GM130 (Golgi matrix protein 130 kD) in Drosophila melanogaster

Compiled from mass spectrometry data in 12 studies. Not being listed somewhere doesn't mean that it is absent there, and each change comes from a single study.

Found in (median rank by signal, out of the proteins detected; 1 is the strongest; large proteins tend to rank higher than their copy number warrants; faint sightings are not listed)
  male accessory gland	#350 of 1500 (1 study)
  head	#1000 of 5800 (2 studies, 95 to 2000)
  S2R+ cells	#1100 of 4200 (1 study)
  testis	#1400 of 5700 (1 study)
  larva	#1700 of 5100 (2 studies, 1700 to 1800)
  prepupa	#2000 of 6900 (1 study)
  S2 cells	#930 of 1400 (1 study)
  midgut	#1300 of 2400 (1 study)

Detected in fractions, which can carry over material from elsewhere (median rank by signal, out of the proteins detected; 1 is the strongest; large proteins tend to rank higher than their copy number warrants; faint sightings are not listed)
  L2-4 cells, membranes	#1100 of 3900 (1 study)

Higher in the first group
  dissected guts of adult male Drosophila melanogaster; P. entomophila infection (6 h) vs uninfected: 1.9-fold (n=5)
  dissected guts of adult male Drosophila melanogaster; P. entomophila infection (16 h) vs uninfected: 2.1-fold (n=5)
  dissected guts of adult female Drosophila melanogaster; P. entomophila infection (16 h) vs uninfected: 2.2-fold (n=5)
  indirect flight muscles of adult Drosophila melanogaster; salm knockdown vs wild type: 2.1-fold (n=2)